Oryza sativa OSJNBb0029I19.9 – Protein kinase domain-containing protein

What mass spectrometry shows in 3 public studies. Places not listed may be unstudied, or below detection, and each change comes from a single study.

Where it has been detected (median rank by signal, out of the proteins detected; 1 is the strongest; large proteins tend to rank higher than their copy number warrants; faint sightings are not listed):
- leaf | #2800 of 7700 (2 studies, 2200 to 3500)
- seedling | #2100 of 4200 (1 study)
- seed | #4200 of 6000 (1 study)

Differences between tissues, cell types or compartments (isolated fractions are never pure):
- seed vs leaf — Oryza sativa — 3.4-fold lower (n=3)